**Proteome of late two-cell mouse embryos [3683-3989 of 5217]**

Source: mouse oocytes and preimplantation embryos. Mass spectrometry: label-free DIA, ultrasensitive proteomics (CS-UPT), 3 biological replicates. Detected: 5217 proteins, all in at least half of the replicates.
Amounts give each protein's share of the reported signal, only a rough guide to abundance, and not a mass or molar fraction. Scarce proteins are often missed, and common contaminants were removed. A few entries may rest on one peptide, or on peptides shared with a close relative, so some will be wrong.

Tmed2 (Transmembrane emp24 domain-containing protein 2): 18 ppm; Wwox (WW domain-containing oxidoreductase): 18 ppm; Rad17 (Cell cycle checkpoint protein RAD17): 18 ppm; Rrs1 (Ribosome biogenesis regulatory protein homolog): 18 ppm; Rbbp6 (E3 ubiquitin-protein ligase RBBP6): 18 ppm; Banf1 (Barrier-to-autointegration factor): 18 ppm; Vars2 (Valine--tRNA ligase, mitochondrial): 18 ppm; Fmo3 (Flavin-containing monooxygenase 3): 18 ppm; Tes (Testin): 18 ppm; Tmem72 (Transmembrane protein 72): 18 ppm; Pbld2 (Phenazine biosynthesis-like domain-containing protein 2): 18 ppm.
Cdc42se2 (CDC42 small effector protein 2): 18 ppm; Arl1 (ADP-ribosylation factor-like protein 1): 18 ppm; Ssr3 (Translocon-associated protein subunit gamma): 18 ppm; Grwd1 (Glutamate-rich WD repeat-containing protein 1): 18 ppm; Ccnt2 (Cyclin-T2): 18 ppm; Rrp15 (RRP15-like protein): 18 ppm; Lnpep (Leucyl-cystinyl aminopeptidase): 18 ppm; Mmut (Methylmalonyl-CoA mutase, mitochondrial): 18 ppm; Sprtn (DNA-dependent metalloprotease SPRTN): 18 ppm, detected in 2 of 3; Ints9 (Integrator complex subunit 9): 18 ppm; Pstpip2 (Proline-serine-threonine phosphatase-interacting protein 2): 18 ppm.
Rassf5 (Ras association domain-containing protein 5): 18 ppm; Dhx57 (Putative ATP-dependent RNA helicase DHX57): 18 ppm, detected in 2 of 3; Imp4 (U3 small nucleolar ribonucleoprotein protein IMP4): 18 ppm; Hdhd3 (Haloacid dehalogenase-like hydrolase domain-containing protein 3): 18 ppm; Cat (Catalase): 18 ppm; Ap2a2 (AP-2 complex subunit alpha-2): 18 ppm; Rbm17 (Splicing factor 45): 18 ppm; Cks1b (Cyclin-dependent kinases regulatory subunit 1): 18 ppm; Fkbp15 (FK506-binding protein 15): 18 ppm; Mpi (Mannose-6-phosphate isomerase): 18 ppm; Nab2 (NGFI-A-binding protein 2): 18 ppm.
Lipt1 (Lipoyl amidotransferase LIPT1, mitochondrial): 18 ppm; Luc7l2 (Putative RNA-binding protein Luc7-like 2): 18 ppm; Lpgat1 (Acyl-CoA:lysophosphatidylglycerol acyltransferase 1): 18 ppm; Plrg1 (Pleiotropic regulator 1): 18 ppm; Nkap (NF-kappa-B-activating protein): 18 ppm; Helq (Helicase POLQ-like): 18 ppm; H2bc12 (Histone H2B type 1-K): 18 ppm, detected in 2 of 3; IntS13 (Integrator complex subunit 13): 18 ppm; Tmx3 (Protein disulfide-isomerase TMX3): 18 ppm; Ndrg1 (Protein NDRG1): 18 ppm; Emg1 (Ribosomal RNA small subunit methyltransferase NEP1): 18 ppm.
Eral1 (GTPase Era, mitochondrial): 18 ppm; Kifbp (KIF-binding protein): 18 ppm; Map3k5 (Mitogen-activated protein kinase kinase kinase 5): 18 ppm; Klhdc2 (Kelch domain-containing protein 2): 18 ppm; Utp25 (U3 small nucleolar RNA-associated protein 25 homolog): 18 ppm; Talpid3 (Protein TALPID3): 18 ppm; Rab3il1 (Guanine nucleotide exchange factor for Rab-3A): 18 ppm; Elp1 (Elongator complex protein 1): 18 ppm; Paf1 (RNA polymerase II-associated factor 1 homolog): 18 ppm; Cox16 (Cytochrome c oxidase assembly protein COX16 homolog, mitochondrial): 17 ppm; Atp13a3 (Polyamine-transporting ATPase 13A3): 17 ppm.
Ranbp10 (Ran-binding protein 10): 17 ppm; Bmi1 (Polycomb complex protein BMI-1): 17 ppm; Cldn15 (Claudin-15): 17 ppm; Rps6kb1 (Ribosomal protein S6 kinase beta-1): 17 ppm; Ntan1 (Protein N-terminal asparagine amidohydrolase): 17 ppm; Cdc40 (Pre-mRNA-processing factor 17): 17 ppm; Pmf1 (Polyamine-modulated factor 1): 17 ppm; Ess2 (Splicing factor ESS-2 homolog): 17 ppm; Hs1bp3 (HCLS1-binding protein 3): 17 ppm; Uqcc5 (Ubiquinol-cytochrome c reductase complex assembly factor 5): 17 ppm, detected in 2 of 3; Map3k4 (Mitogen-activated protein kinase kinase kinase 4): 17 ppm.
Dnttip2 (Deoxynucleotidyltransferase terminal-interacting protein 2): 17 ppm; Rad21 (Double-strand-break repair protein rad21 homolog): 17 ppm; Nmd3 (60S ribosomal export protein NMD3): 17 ppm; Mcm3ap (Germinal-center associated nuclear protein): 17 ppm; Kct2 (Keratinocyte-associated transmembrane protein 2): 17 ppm; Xab2 (Pre-mRNA-splicing factor SYF1): 17 ppm; P3h1 (Prolyl 3-hydroxylase 1): 17 ppm; Nop2 (28S rRNA (cytosine-C(5))-methyltransferase): 17 ppm; Mtmr3 (Phosphatidylinositol-3,5-bisphosphate 3-phosphatase MTMR3): 17 ppm; Rbks (Ribokinase): 17 ppm; Tvp23b (Golgi apparatus membrane protein TVP23 homolog B): 17 ppm.
Vps72 (Vacuolar protein sorting-associated protein 72 homolog): 17 ppm; Eif4enif1 (Eukaryotic translation initiation factor 4E transporter): 17 ppm; Axl (Tyrosine-protein kinase receptor UFO): 17 ppm; Acss2 (Acetyl-coenzyme A synthetase, cytoplasmic): 17 ppm; Dr1 (Protein Dr1): 17 ppm; Mtrex (Exosome RNA helicase MTR4): 17 ppm; Bend3 (BEN domain-containing protein 3): 17 ppm; Frg1 (Protein FRG1): 17 ppm; Ppp6r3 (Serine/threonine-protein phosphatase 6 regulatory subunit 3): 17 ppm; Strn3 (Striatin-3): 17 ppm; Mrpl3 (Large ribosomal subunit protein uL3m): 17 ppm.
Q3U6N9 (UPF0488 protein C8orf33 homolog): 17 ppm, detected in 2 of 3; Btf3 (Transcription factor BTF3): 17 ppm; Pelp1 (Proline-, glutamic acid- and leucine-rich protein 1): 17 ppm; Irgq (Immunity-related GTPase family Q protein): 17 ppm; Cep57l1 (Centrosomal protein CEP57L1): 17 ppm; Cr1l (Complement component receptor 1-like protein): 17 ppm; Rnf213 (E3 ubiquitin-protein ligase RNF213): 17 ppm; Epn2 (Epsin-2): 17 ppm; Cpa4 (Carboxypeptidase A4): 17 ppm; Gcsh (Glycine cleavage system H protein, mitochondrial): 17 ppm; Nek1 (Serine/threonine-protein kinase Nek1): 17 ppm.
Dusp14 (Dual specificity protein phosphatase 14): 17 ppm; Osbpl10 (Oxysterol-binding protein-related protein 10): 17 ppm; Sart1 (U4/U6.U5 tri-snRNP-associated protein 1): 17 ppm; Auh (Methylglutaconyl-CoA hydratase, mitochondrial): 17 ppm; Marcksl1 (MARCKS-related protein): 17 ppm; Mospd2 (Motile sperm domain-containing protein 2): 17 ppm, detected in 2 of 3; Rabep2 (Rab GTPase-binding effector protein 2): 17 ppm; Aars2 (Alanine--tRNA ligase, mitochondrial): 17 ppm; Rab11fip1 (Rab11 family-interacting protein 1): 17 ppm; Rbm4b (RNA-binding protein 4B): 17 ppm, detected in 2 of 3; Nedd1 (Protein NEDD1): 17 ppm.
Ech1 (Delta(3,5)-Delta(2,4)-dienoyl-CoA isomerase, mitochondrial): 17 ppm; Med20 (Mediator of RNA polymerase II transcription subunit 20): 17 ppm; Syf2 (Pre-mRNA-splicing factor SYF2): 17 ppm; Entpd5 (Ectonucleoside triphosphate diphosphohydrolase 5): 17 ppm; Mrpl39 (Large ribosomal subunit protein mL39): 17 ppm; Sbf1 (Myotubularin-related protein 5): 17 ppm; Stag1 (Cohesin subunit SA-1): 17 ppm, detected in 2 of 3; Sdr39u1 (Epimerase family protein SDR39U1): 17 ppm; Ttn (Titin): 17 ppm; Npl (N-acetylneuraminate lyase): 17 ppm; Evi5 (Ecotropic viral integration site 5 protein): 17 ppm.
Thoc2 (THO complex subunit 2): 17 ppm; Styk1 (Tyrosine-protein kinase STYK1): 17 ppm; Trim33 (E3 ubiquitin-protein ligase TRIM33): 17 ppm; Gns (N-acetylglucosamine-6-sulfatase): 17 ppm; Col4a2 (Collagen alpha-2(IV) chain): 17 ppm; Bicd2 (Protein bicaudal D homolog 2): 17 ppm; Gigyf2 (GRB10-interacting GYF protein 2): 17 ppm; Rbm28 (RNA-binding protein 28): 16 ppm; Casp2 (Caspase-2): 16 ppm; Tram1 (Translocating chain-associated membrane protein 1): 16 ppm; Ppt2 (Lysosomal thioesterase PPT2): 16 ppm.
Arid1b (AT-rich interactive domain-containing protein 1B): 16 ppm; Mrps33 (Small ribosomal subunit protein mS33): 16 ppm; Tet2 (Methylcytosine dioxygenase TET2): 16 ppm; Tdpoz5 (TD and POZ domain-containing protein 5): 16 ppm; Mest (Mesoderm-specific transcript protein): 16 ppm; Cnot7 (CCR4-NOT transcription complex subunit 7): 16 ppm; Pih1d1 (PIH1 domain-containing protein 1): 16 ppm; Mrrf (Ribosome-recycling factor, mitochondrial): 16 ppm; Mto1 (5-taurinomethyluridine-[tRNA] synthase subunit MTO1, mitochondrial): 16 ppm; Polr2k (DNA-directed RNA polymerases I, II, and III subunit RPABC4): 16 ppm, detected in 2 of 3; Pole2 (DNA polymerase epsilon subunit 2): 16 ppm.
Pgbd5 (PiggyBac transposable element-derived protein 5): 16 ppm; Taf8 (Transcription initiation factor TFIID subunit 8): 16 ppm; Nol12 (Nucleolar protein 12): 16 ppm; Tmub1 (Transmembrane and ubiquitin-like domain-containing protein 1): 16 ppm; Tbrg4 (FAST kinase domain-containing protein 4): 16 ppm; Jak1 (Tyrosine-protein kinase JAK1): 16 ppm; Wee2 (Wee1-like protein kinase 2): 16 ppm; Elp3 (Elongator complex protein 3): 16 ppm; Cd82 (CD82 antigen): 16 ppm; Lpcat4 (Lysophospholipid acyltransferase LPCAT4): 16 ppm; Ptk2 (Focal adhesion kinase 1): 16 ppm.
Btrc (F-box/WD repeat-containing protein 1A): 16 ppm; Dnaaf10 (Dynein axonemal assembly factor 10): 16 ppm; Hexd (Hexosaminidase D): 16 ppm; Ddx47 (Probable ATP-dependent RNA helicase DDX47): 16 ppm; Dtd2 (D-aminoacyl-tRNA deacylase 2): 16 ppm; Elavl2 (ELAV-like protein 2): 16 ppm; Anapc1 (Anaphase-promoting complex subunit 1): 16 ppm; Actn2 (Alpha-actinin-2): 16 ppm; Ell (RNA polymerase II elongation factor ELL): 16 ppm; Ybx3 (Y-box-binding protein 3): 16 ppm; Ccdc51 (Mitochondrial potassium channel): 16 ppm.
Mtnd4 (NADH-ubiquinone oxidoreductase chain 4): 16 ppm, detected in 2 of 3; Cisd2 (CDGSH iron-sulfur domain-containing protein 2): 16 ppm; Ddx20 (Probable ATP-dependent RNA helicase DDX20): 16 ppm; Glyr1 (Cytokine-like nuclear factor N-PAC): 16 ppm; Foxo3 (Forkhead box protein O3): 16 ppm; Cgas (Cyclic GMP-AMP synthase): 16 ppm; Sh3bgrl2 (SH3 domain-binding glutamic acid-rich-like protein 2): 16 ppm; Rbm5 (RNA-binding protein 5): 16 ppm; Rlim (E3 ubiquitin-protein ligase RLIM): 16 ppm; Hk1 (Hexokinase-1): 16 ppm; Nfyc (Nuclear transcription factor Y subunit gamma): 16 ppm.
Trabd (TraB domain-containing protein): 16 ppm, detected in 2 of 3; Clptm1l (Lipid scramblase CLPTM1L): 16 ppm; Trmt5 (tRNA (guanine(37)-N(1))-methyltransferase): 16 ppm; Cpsf2 (Cleavage and polyadenylation specificity factor subunit 2): 16 ppm; Dbil5 (Diazepam-binding inhibitor-like 5): 16 ppm; Ptges3 (Prostaglandin E synthase 3): 16 ppm; Tesk2 (Dual specificity testis-specific protein kinase 2): 16 ppm; Arhgef18 (Rho guanine nucleotide exchange factor 18): 16 ppm; Brd4 (Bromodomain-containing protein 4): 16 ppm; Atxn3 (Ataxin-3): 16 ppm; Pdlim2 (PDZ and LIM domain protein 2): 16 ppm.
Ubqln4 (Ubiquilin-4): 16 ppm; Mki67 (Proliferation marker protein Ki-67): 16 ppm; Palld (Palladin): 16 ppm; Tsr2 (Pre-rRNA-processing protein TSR2 homolog): 16 ppm; Plk4 (Serine/threonine-protein kinase PLK4): 16 ppm; Fastkd5 (FAST kinase domain-containing protein 5, mitochondrial): 16 ppm; Polr2h (DNA-directed RNA polymerases I, II, and III subunit RPABC3): 16 ppm; Sun1 (SUN domain-containing protein 1): 16 ppm; Enoph1 (Enolase-phosphatase E1): 16 ppm; Ubap2l (Ubiquitin-associated protein 2-like): 16 ppm; Eloa (Elongin-A): 16 ppm.
Fbxo45 (F-box/SPRY domain-containing protein 1): 16 ppm, detected in 2 of 3; Hdgf (Hepatoma-derived growth factor): 16 ppm; C2cd2 (C2 domain-containing protein 2): 16 ppm; Nup210 (Nuclear pore membrane glycoprotein 210): 16 ppm; Xrn1 (5'-3' exoribonuclease 1): 15 ppm, detected in 2 of 3; Wdr91 (WD repeat-containing protein 91): 15 ppm; Slc25a19 (Mitochondrial thiamine pyrophosphate carrier): 15 ppm; Prpf4 (U4/U6 small nuclear ribonucleoprotein Prp4): 15 ppm; Stam2 (Signal transducing adapter molecule 2): 15 ppm; Nol9 (Polynucleotide 5'-hydroxyl-kinase NOL9): 15 ppm; Mrpl28 (Large ribosomal subunit protein bL28m): 15 ppm.
Trappc10 (Trafficking protein particle complex subunit 10): 15 ppm; Mtmr4 (Phosphatidylinositol-3,5-bisphosphate 3-phosphatase MTMR4): 15 ppm; Rsrc2 (Arginine/serine-rich coiled-coil protein 2): 15 ppm; Vps39 (Vam6/Vps39-like protein): 15 ppm; Cpped1 (Serine/threonine-protein phosphatase CPPED1): 15 ppm; Caprin2 (Caprin-2): 15 ppm; Vrk1 (Serine/threonine-protein kinase VRK1): 15 ppm; Zzef1 (Zinc finger ZZ-type and EF-hand domain-containing protein 1): 15 ppm; Med4 (Mediator of RNA polymerase II transcription subunit 4): 15 ppm; Iws1 (Protein IWS1 homolog): 15 ppm; Arhgap29 (Rho GTPase-activating protein 29): 15 ppm.
Cux1 (Homeobox protein cut-like 1): 15 ppm; Ankle2 (Ankyrin repeat and LEM domain-containing protein 2): 15 ppm; Yipf3 (Protein YIPF3): 15 ppm; Polm (DNA-directed DNA/RNA polymerase mu): 15 ppm; Ambra1 (Activating molecule in BECN1-regulated autophagy protein 1): 15 ppm; Commd10 (COMM domain-containing protein 10): 15 ppm; Tom1 (Target of Myb1 membrane trafficking protein): 15 ppm; Snrpf (Small nuclear ribonucleoprotein F): 15 ppm; Mrps22 (Small ribosomal subunit protein mS22): 15 ppm; Hif1an (Hypoxia-inducible factor 1-alpha inhibitor): 15 ppm; Zdhhc13 (Palmitoyltransferase ZDHHC13): 15 ppm.
Cetn1 (Centrin-1): 15 ppm, detected in 2 of 3; Ears2 (Nondiscriminating glutamyl-tRNA synthetase EARS2, mitochondrial): 15 ppm; Dazap1 (DAZ-associated protein 1): 15 ppm; Phf6 (PHD finger protein 6): 15 ppm; Stard10 (START domain-containing protein 10): 15 ppm; Mrpl40 (Large ribosomal subunit protein mL40): 15 ppm; Snrpc (U1 small nuclear ribonucleoprotein C): 15 ppm; Tjp2 (Tight junction protein 2): 15 ppm; H2bc18 (Histone H2B type 2-B): 15 ppm; Dusp12 (Dual specificity protein phosphatase 12): 15 ppm; Ocrl (Inositol polyphosphate 5-phosphatase OCRL): 15 ppm.
Mrpl4 (Large ribosomal subunit protein uL4m): 15 ppm; Smpd1 (Sphingomyelin phosphodiesterase): 15 ppm; Slc4a7 (Sodium bicarbonate cotransporter 3): 15 ppm; Lin28a (Protein lin-28 homolog A): 15 ppm; Ankrd10 (Ankyrin repeat domain-containing protein 10): 15 ppm; Fbxl20 (F-box/LRR-repeat protein 20): 15 ppm; Smpdl3b (Acid sphingomyelinase-like phosphodiesterase 3b): 15 ppm; Pwp2 (Periodic tryptophan protein 2 homolog): 15 ppm; Cyb5r1 (NADH-cytochrome b5 reductase 1): 15 ppm; Shmt1 (Serine hydroxymethyltransferase, cytosolic): 15 ppm; Spty2d1 (Protein SPT2 homolog): 15 ppm.
Ect2 (Protein ECT2): 15 ppm; Fyn (Tyrosine-protein kinase Fyn): 15 ppm; Dennd3 (DENN domain-containing protein 3): 15 ppm; Pkmyt1 (Membrane-associated tyrosine- and threonine-specific cdc2-inhibitory kinase): 15 ppm; Ndel1 (Nuclear distribution protein nudE-like 1): 15 ppm; Bora (Protein aurora borealis): 15 ppm; Tmem33 (Transmembrane protein 33): 15 ppm; R3hdm2 (R3H domain-containing protein 2): 15 ppm; Plpbp (Pyridoxal phosphate homeostasis protein): 15 ppm; Ficd (Protein adenylyltransferase FICD): 15 ppm; Sapcd2 (Suppressor APC domain-containing protein 2): 15 ppm.
Piwil2 (Piwi-like protein 2): 15 ppm; Pmm1 (Phosphomannomutase 1): 15 ppm; Rbbp5 (Retinoblastoma-binding protein 5): 15 ppm; Grb10 (Growth factor receptor-bound protein 10): 15 ppm; Dennd4c (DENN domain-containing protein 4C): 15 ppm; Riok3 (Serine/threonine-protein kinase RIO3): 15 ppm; Polr1d (DNA-directed RNA polymerases I and III subunit RPAC2): 15 ppm, detected in 2 of 3; Sall4 (Sal-like protein 4): 15 ppm; Fbxl19 (F-box/LRR-repeat protein 19): 15 ppm; Washc3 (WASH complex subunit 3): 15 ppm; Rint1 (RAD50-interacting protein 1): 15 ppm.
Mfap2 (Microfibrillar-associated protein 2): 15 ppm; Sp3 (Transcription factor Sp3): 15 ppm, detected in 2 of 3; Max (Protein max): 15 ppm; Eif3k (Eukaryotic translation initiation factor 3 subunit K): 15 ppm; Fmo5 (Flavin-containing monooxygenase 5): 15 ppm; Kdm5c (Lysine-specific demethylase 5C): 15 ppm; Cpsf6 (Cleavage and polyadenylation specificity factor subunit 6): 15 ppm; Prkrip1 (PRKR-interacting protein 1): 15 ppm; Pigo (GPI ethanolamine phosphate transferase 3, catalytic subunit): 15 ppm; Pes1 (Pescadillo homolog): 15 ppm; Mgme1 (Mitochondrial genome maintenance exonuclease 1): 15 ppm.
Casp9 (Caspase-9): 15 ppm; Swap70 (Switch-associated protein 70): 15 ppm; Ccdc25 (Coiled-coil domain-containing protein 25): 15 ppm; Dnajb12 (DnaJ homolog subfamily B member 12): 15 ppm; Exosc2 (Exosome complex component RRP4): 14 ppm; Man2a1 (Alpha-mannosidase 2): 14 ppm; Acd (Adrenocortical dysplasia protein): 14 ppm; Osbpl9 (Oxysterol-binding protein-related protein 9): 14 ppm; Rpl7l1 (Large ribosomal subunit protein uL30-like 1): 14 ppm; Fbxl4 (F-box/LRR-repeat protein 4): 14 ppm; Ccp110 (Centriolar coiled-coil protein of 110 kDa): 14 ppm.
Rpf1 (Ribosome production factor 1): 14 ppm; Sec14l2 (SEC14-like protein 2): 14 ppm; Prpf38a (Pre-mRNA-splicing factor 38A): 14 ppm; Sdc1 (Syndecan-1): 14 ppm, detected in 2 of 3; Lgals3 (Galectin-3): 14 ppm; Jagn1 (Protein jagunal homolog 1): 14 ppm; Znf598 (E3 ubiquitin-protein ligase ZNF598): 14 ppm; Pex16 (Peroxisomal membrane protein PEX16): 14 ppm, detected in 2 of 3; Abt1 (Activator of basal transcription 1): 14 ppm; Fxn (Frataxin, mitochondrial): 14 ppm.